# Aniline-2-sulfonic acid

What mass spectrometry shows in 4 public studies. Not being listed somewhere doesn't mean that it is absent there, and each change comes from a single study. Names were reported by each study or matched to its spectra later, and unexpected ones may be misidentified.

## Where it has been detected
• blood serum (Homo sapiens) | 2 studies
• pancreas (Homo sapiens) | 1 study
• feces (Homo sapiens) | 1 study